Saccharomyces cerevisiae ADK1 Adenylate kinase

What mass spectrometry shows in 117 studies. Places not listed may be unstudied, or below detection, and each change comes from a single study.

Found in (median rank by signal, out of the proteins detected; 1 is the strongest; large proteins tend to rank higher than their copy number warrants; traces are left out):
colonies | rank 75 of 2500 (1 study)
cultured cells | rank 140 of 2700 (100 studies, middle half 99 to 180)
meiotic cells | rank 140 of 2600 (1 study)
yeast bread (Triticum aestivum with Saccharomyces cerevisiae) | rank 260 of 1400 (1 study)

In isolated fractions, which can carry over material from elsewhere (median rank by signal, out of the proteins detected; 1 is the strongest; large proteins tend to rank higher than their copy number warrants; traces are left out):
cultured cells, soluble fraction | rank 150 of 2200 (4 studies, 120 to 510)
cultured cells, cytosol | rank 200 of 2600 (1 study)
cultured cells, nucleus | rank 340 of 3400 (2 studies, 260 to 420)
cultured cells, mitochondria | rank 320 of 2800 (3 studies, 270 to 460)
cultured cells, vacuoles | rank 250 of 1200 (3 studies, 230 to 580)
cultured cells, 24,000 g pellet | rank 500 of 3400 (1 study)
cultured cells, polysome fraction F2 (disomes) | rank 260 of 920 (1 study)
cultured cells, monosome fraction F1 | rank 280 of 1000 (1 study)
cultured cells, 12,000 g pellet | rank 540 of 3600 (1 study)
cultured cells, 3,000 g pellet | rank 590 of 3900 (1 study)
cultured cells, 1,000 g pellet | rank 690 of 3900 (1 study)
cultured cells, 6,000 g pellet | rank 710 of 4000 (1 study)
cultured cells, insoluble fraction | rank 620 of 3000 (2 studies, 510 to 730)
cultured cells, chromatin | rank 800 of 4000 (1 study)
cultured cells, 78,000 g pellet | rank 780 of 2800 (1 study)

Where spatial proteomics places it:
cytosol | yeast cells

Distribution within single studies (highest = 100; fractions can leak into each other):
fractions of cultured cells: whole 100, crude membranes 12, carbonate-washed membranes 10, ER membranes, Rtn1 immunoisolation 7
fractions of cultured cells: 30 kDa filter retentate 100, 50 kDa filter retentate 76, 100 kDa filter retentate 34
fractions of cultured cells: cytosol 100, 3,000 g pellet 30, 12,000 g pellet 23, 1,000 g pellet 22, down to 78,000 g pellet 10

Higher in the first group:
Saccharomyces cerevisiae chemostat cultures at dilution rate 0.2 per hour | nitrogen limitation (C/N 115) vs carbon limitation | 2.5x (n=2)
Saccharomyces cerevisiae BY4741 cells grown in YPD | tif51A-3 eIF5A mutant vs wild-type, both at 25°C | 2x (n=3)
clarified lysate of Saccharomyces cerevisiae BY4742 cells from log-phase culture | desiccated and rehydrated soluble fraction vs total lysate | 2.3x (n=3)

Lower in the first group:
soluble fraction of Saccharomyces cerevisiae cultures | 42 °C for 30 min then recovery at 25 °C vs 25 °C | 1.7x (n=3)
Saccharomyces cerevisiae anchor-away strain cells | 42 °C for 30 min vs 25 °C, control strain | 1.7x (n=3)
Saccharomyces cerevisiae yeast cells grown in YPD medium | shaking vs static culture | 1.8x (n=3)
haploid Saccharomyces cerevisiae cells grown in SCD medium | prior heat shock vs no heat shock, 1 h glucose starvation with antimycin A | 1.5x (n=4)

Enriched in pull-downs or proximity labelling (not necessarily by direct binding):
streptavidin pull-downs of biotinylated proteins from isolated mitochondria of Saccharomyces cerevisiae | intermembrane space APEX vs no APEX, wild type | quantified only in WT IMS-APEX (n=4)

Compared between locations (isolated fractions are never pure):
Saccharomyces cerevisiae cells expressing Elo3 bait grown in SCD complete medium | Elo3-isolated ER membranes vs whole cell lysate | 9.8x lower (n=3)
Saccharomyces cerevisiae cells expressing Rtn1 bait grown in SCD complete medium | Rtn1-isolated ER membranes vs whole cell lysate | 8.5x lower (n=3)

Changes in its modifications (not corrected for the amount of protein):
S140 phosphorylation (P07170): Saccharomyces cerevisiae cells grown in synthetic dextrose complete medium | rim15 deletion vs wild type, both treated with rapamycin for 1 h | 2.1x higher (n=3)
S140 phosphorylation (P07170): Saccharomyces cerevisiae BY4741 cells | starvation vs exponential growth | 2.5x lower (n=2)
S143 phosphorylation (P07170): Saccharomyces cerevisiae BY4741 cells | starvation vs exponential growth | quantified only in Exponential (n=2)
T160 phosphorylation (P07170): Saccharomyces cerevisiae cells grown in SD medium | 8 days of starvation vs exponential growth, both untreated | quantified only in day 8 untreated (n=3)